Title: PA14_28490, Putative membrane protein in Pseudomonas aeruginosa

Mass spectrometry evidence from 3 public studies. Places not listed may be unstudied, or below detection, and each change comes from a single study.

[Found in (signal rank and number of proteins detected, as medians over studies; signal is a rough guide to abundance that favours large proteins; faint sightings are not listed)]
* pellicle biofilm — rank 870 of 1800 (1 study)

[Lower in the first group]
* nutrient-replete growth vs 48 h nitrogen starvation [Pseudomonas aeruginosa UCBPP-PA14 cells in MOPS minimal medium]: 9.8-fold (n=4)
* 3 h vs 1 h of growth [Pseudomonas aeruginosa PA14 liquid cultures]: 18-fold (n=4)
* 6 h vs 1 h of growth [Pseudomonas aeruginosa PA14 liquid cultures]: 8.7-fold (n=4)
* 10 h vs 1 h of growth [Pseudomonas aeruginosa PA14 liquid cultures]: 4.7-fold (n=4)